Drosophila melanogaster KdelR (ER lumen protein-retaining receptor)

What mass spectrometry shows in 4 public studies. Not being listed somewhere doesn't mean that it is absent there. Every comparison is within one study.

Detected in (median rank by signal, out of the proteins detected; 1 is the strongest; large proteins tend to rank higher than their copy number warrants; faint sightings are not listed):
midgut; #920 of 2400 (1 study)
S2R+ cells; #2200 of 4200 (1 study)

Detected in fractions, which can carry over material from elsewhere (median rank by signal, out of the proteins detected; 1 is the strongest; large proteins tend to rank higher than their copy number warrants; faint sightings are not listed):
S2 cells, lipid droplets; #1100 of 4100 (1 study)

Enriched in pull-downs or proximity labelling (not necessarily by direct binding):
NeutrAvidin pull-downs of biotinylated proteins from fat body of Drosophila melanogaster larvae 6 h after wing imaginal disc ablation; Golgi Mgat2-TurboID vs cytosolic V5-TurboID labeling: 2.3× (n=3)
NeutrAvidin pull-downs of biotinylated proteins from fat body of Drosophila melanogaster larvae 0 h after wing imaginal disc ablation; Golgi Mgat2-TurboID vs cytosolic V5-TurboID labeling: 3.9× (n=3)
NeutrAvidin pull-downs of biotinylated proteins from fat body of Drosophila melanogaster larvae 0 h after wing imaginal disc ablation; ER BirA*G3-ER vs cytosolic V5-TurboID labeling: 2.3× (n=3)